Proteins detected in a tRNA-Leu(CAG) deletion strain of Saccharomycopsis capsularis grown on sporulation medium (1 to 191 of 382)

Saccharomycopsis yeasts read the CUG codon as serine rather than leucine, using a tRNA-Ser with a CAG anticodon, yet most species also carry a tRNA-Leu gene with the same anticodon. In this sample, the single tRNA-Leu(CAG) gene of S. capsularis was deleted and the cells were grown on YM agar for several weeks to induce sporulation, then digested whole for label-free mass spectrometry. The aim was to see whether CUG is ever decoded as leucine, especially in proteins used during meiosis and sporulation.

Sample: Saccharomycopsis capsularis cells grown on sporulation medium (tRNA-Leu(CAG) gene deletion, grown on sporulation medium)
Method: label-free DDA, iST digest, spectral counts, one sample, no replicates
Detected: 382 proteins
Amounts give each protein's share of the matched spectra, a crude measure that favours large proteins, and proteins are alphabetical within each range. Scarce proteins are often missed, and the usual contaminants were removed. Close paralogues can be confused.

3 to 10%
gene	protein_name
DASC09_009800	Elongation factor 1-alpha
DASC09_020680	phosphopyruvate hydratase
RPS0	Small ribosomal subunit protein uS2

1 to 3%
id	protein_name
A9QGY8	Translation elongation factor 1-alpha
act1	Actin
DASC09_015520	Triosephosphate isomerase
DASC09_031200	Phosphoglycerate kinase
DASC09_040460	Elongation factor 2
DASC09_041120	ATP synthase subunit beta
DASC09_045880	Fructose-bisphosphate aldolase

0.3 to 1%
symbol	protein
DASC09_000290	Pyruvate kinase
DASC09_000490	ATP synthase subunit alpha
DASC09_000610	RNA helicase
DASC09_001690	Glyceraldehyde-3-phosphate dehydrogenase
DASC09_002270	Translation elongation factor EF-3
DASC09_004760	Small ribosomal subunit protein uS5
DASC09_009120	Hsp90 family chaperone
DASC09_010830	Mlc1 protein
DASC09_011690	Acetyl-CoA carboxylase
DASC09_012550	Hsp70 family chaperone
DASC09_014250	Ribosomal 40S subunit protein S5
DASC09_014810	Pyruvate dehydrogenase E1 component subunit alpha
DASC09_016530	40S ribosomal protein S12
DASC09_016830	non-chaperonin molecular chaperone ATPase
DASC09_018130	Carbamoyl phosphate synthase arginine-specific large chain
DASC09_018750	Bifunctional phosphoribosylaminoimidazolecarboxamide formyltransferase/IMP cyclohydrolase
DASC09_020880	Nucleolar protein 56
DASC09_021130	40S ribosomal protein S4
DASC09_022960	ADP/ATP translocase
DASC09_023710	L2
DASC09_023730	60S ribosomal protein L8
DASC09_025600	Ubiquitin-ribosomal 40S subunit protein S31 fusion protein
DASC09_027150	phosphoglycerate mutase (2,3-diphosphoglycerate-dependent)
DASC09_027220	Fatty acid synthase subunit alpha
DASC09_029500	GMP synthase [glutamine-hydrolyzing]
DASC09_030410	Aconitate hydratase, mitochondrial
DASC09_031580	alcohol dehydrogenase
DASC09_033100	Ribosomal 40S subunit protein S17B
DASC09_035280	Small ribosomal subunit protein RACK1
DASC09_037920	6-phosphogluconate dehydrogenase, decarboxylating
DASC09_038760	Chaperone ATPase
DASC09_040250	Hsp70 family ATPase
DASC09_042380	Small ribosomal subunit protein uS3
DASC09_042810	Ribosomal protein
DASC09_045030	Lysine--tRNA ligase
DASC09_045240	serine--tRNA ligase
DASC09_045360	RP21
DASC09_046100	Glucose-6-phosphate isomerase
DASC09_046640	40S ribosomal protein S24
DASC09_048470	Citrate synthase
DASC09_048750	Plasma membrane ATPase
DASC09_051040	RNA helicase
DASC09_051780	AAA family ATPase
DASC09_055750	Ribosomal 40S subunit protein S10A
DASC09_058670	Histone H2B
DASC09_061210	60S acidic ribosomal protein P0
DASC09_062620	Fatty acid synthase subunit beta
DASC09_063320	14-3-3 family protein
DASC09_063460	Succinate dehydrogenase [ubiquinone] flavoprotein subunit, mitochondrial
DASC09_063810	Ribosomal 60S subunit protein L2B
Q9HGV8	Tubulin beta chain
RPS1	Small ribosomal subunit protein eS1

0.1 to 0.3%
gene_name	protein_name
ADK1	Adenylate kinase
DASC09_000330	Ribosomal 60S subunit protein L7A
DASC09_000470	homocitrate synthase
DASC09_001290	GTP-binding nuclear protein
DASC09_001560	Histone H4
DASC09_001900	S-adenosylmethionine synthase
DASC09_002680	Polyadenylate-binding protein
DASC09_002700	Phospho-2-dehydro-3-deoxyheptonate aldolase
DASC09_003310	Catalase
DASC09_003850	Serine/threonine-protein phosphatase
DASC09_003940	Metallodipeptidase
DASC09_006810	CCT-beta
DASC09_007020	60S ribosomal protein L13
DASC09_007030	Ribosomal 40S subunit protein S16B
DASC09_007320	Adenosylhomocysteinase
DASC09_007570	ADP-ribosylation factor
DASC09_008540	Mir1 protein
DASC09_008580	High-mobility group nucleosome-binding protein
DASC09_008860	ATP-dependent RNA helicase DHH1
DASC09_009100	Isocitrate dehydrogenase
DASC09_009320	Ribosomal 60S subunit protein L31A
DASC09_010120	T-complex protein 1 subunit zeta
DASC09_010410	Valine--tRNA ligase, mitochondrial
DASC09_010790	Ribosomal 60S subunit protein L11B
DASC09_011280	CCT-theta
DASC09_011580	Adenylosuccinate lyase
DASC09_011730	Dck1 protein
DASC09_011770	quinol--cytochrome-c reductase
DASC09_012370	S-(hydroxymethyl)glutathione dehydrogenase
DASC09_012760	T-complex protein 1 subunit delta
DASC09_012880	V-type proton ATPase catalytic subunit A
DASC09_013370	ATP-binding cassette glutathione S-conjugate transporter
DASC09_013650	Lipid-binding protein
DASC09_013710	Phosphoribosylaminoimidazole carboxylase
DASC09_013730	Vacuolar protein sorting-associated protein 1
DASC09_014040	1,3-beta-glucan synthase
DASC09_014160	Ubiquinol--cytochrome-c reductase subunit
DASC09_014330	RP41
DASC09_015950	Dihydrolipoyl dehydrogenase
DASC09_015990	rRNA 2'-O-methyltransferase fibrillarin
DASC09_016000	Succinate--CoA ligase
DASC09_016170	Cytochrome c isoform 1
DASC09_016710	40S ribosomal protein S21
DASC09_017110	Eukaryotic translation initiation factor 2 subunit gamma
DASC09_018370	Ribosomal 40S subunit protein S14A
DASC09_018380	Ribosomal 40S subunit protein S22A
DASC09_018710	Ribosomal 60S subunit protein L10
DASC09_018760	Ribosomal protein L15
DASC09_019330	Ornithine aminotransferase
DASC09_019920	Superoxide dismutase
DASC09_020820	Cystathionine beta-synthase
DASC09_021080	Ribosomal 40S subunit protein S18A
DASC09_021200	DNA-directed RNA polymerase subunit beta
DASC09_021490	Peptidyl-prolyl cis-trans isomerase
DASC09_022000	Multifunctional methyltransferase subunit trm112
DASC09_022120	DNA-directed RNA polymerase
DASC09_022600	26S proteasome regulatory subunit 6B homolog
DASC09_023300	DNA-directed RNA polymerase subunit
DASC09_023450	Proteasome core particle subunit beta 6
DASC09_023840	Ribosomal 60S subunit protein L27A
DASC09_024030	Acetyl-coenzyme A synthetase
DASC09_024410	NADH-ubiquinone oxidoreductase 78 kDa subunit, mitochondrial
DASC09_026570	Ribosomal 60S subunit protein L16A
DASC09_026960	26S proteasome regulatory subunit 4 homolog
DASC09_028270	Actin-related protein 3
DASC09_028670	Clathrin heavy chain
DASC09_030390	Rab family GTPase
DASC09_030610	Pyrimidine-specific carbamoyl phosphate synthase-aspartate carbamoyl transferase
DASC09_031610	aspartate--tRNA ligase
DASC09_031670	Squalene monooxygenase
DASC09_032250	Histone H2A
DASC09_032560	Ribosomal 40S subunit protein S23A
DASC09_032800	Vacuolar proton pump subunit B
DASC09_033390	Isoleucine--tRNA ligase, cytoplasmic
DASC09_034210	Ribosomal protein L19
DASC09_035270	glycine--tRNA ligase
DASC09_035480	40S ribosomal protein S8
DASC09_036160	Fimbrin
DASC09_036170	E1 ubiquitin-activating enzyme
DASC09_037070	GTP-binding protein RHO1
DASC09_037790	ATP-dependent 6-phosphofructokinase
DASC09_038590	ATP-dependent RNA helicase
DASC09_039750	Tyrosine--tRNA ligase
DASC09_039940	sterol 14alpha-demethylase
DASC09_040160	Hsp70 family ATPase
DASC09_040620	Rab GDP dissociation inhibitor
DASC09_042690	Trehalose-6-phosphate synthase
DASC09_042780	Small COPII coat GTPase SAR1
DASC09_042930	New1 protein
DASC09_043300	Serine hydroxymethyltransferase
DASC09_044110	Deoxyhypusine synthase
DASC09_044400	Large ribosomal subunit protein uL3
DASC09_044650	S1-like domain-containing protein
DASC09_044940	Endoplasmic reticulum chaperone BIP
DASC09_044980	Elongation factor Tu
DASC09_044990	fumarate hydratase
DASC09_045680	Protein transporter
DASC09_046330	Eukaryotic translation initiation factor 5A
DASC09_046730	5-methyltetrahydropteroyltriglutamate--homocysteine S-methyltransferase
DASC09_047050	Malate dehydrogenase
DASC09_047580	Pentafunctional AROM polypeptide
DASC09_048840	L8
DASC09_049120	Aminopeptidase
DASC09_049320	Threonine--tRNA ligase, cytoplasmic
DASC09_049440	60S ribosomal protein L20
DASC09_049470	Nucleolar protein 58
DASC09_049870	Glycerol-3-phosphate dehydrogenase
DASC09_050750	L15
DASC09_051060	Pyruvate carboxylase
DASC09_051350	Acetyl-CoA hydrolase
DASC09_051860	T-complex protein 1 subunit gamma
DASC09_052170	Succinate--CoA ligase
DASC09_052740	26S proteasome regulatory subunit 6A
DASC09_053780	40S ribosomal protein S26
DASC09_056470	Isoleucine biosynthesis protein
DASC09_057160	RP28
DASC09_058470	dihydrolipoyllysine-residue succinyltransferase
DASC09_060480	2-oxoglutarate dehydrogenase, mitochondrial
DASC09_060540	Acyl-CoA desaturase
DASC09_060710	ATP-dependent 6-phosphofructokinase
DASC09_060970	UTP--glucose-1-phosphate uridylyltransferase
DASC09_063260	asparagine synthase (glutamine-hydrolyzing)
DASC09_063360	Mannose-1-phosphate guanyltransferase
DASC09_063410	glutamate--tRNA ligase
DASC09_063420	Inorganic pyrophosphatase
DASC09_063930	Ribonucleoside-diphosphate reductase
DASC09_064200	Monothiol glutaredoxin
OLA1	Obg-like ATPase 1
PIM1	Lon protease homolog, mitochondrial

The most abundant proteins are typical of a yeast cell: translation elongation factors 1-alpha, 2 and 3, glycolytic enzymes such as enolase, aldolase, phosphoglycerate kinase and GAPDH, ribosomal proteins, and Hsp70 and Hsp90 chaperones. Values are each protein's share of the sample's spectral counts, not absolute amounts. Protein identifiers and names come from the sequences of a closely related Saccharomycopsis species, so they refer to orthologues. A culture kept weeks on sporulation medium is a mix of vegetative cells, asci and spores.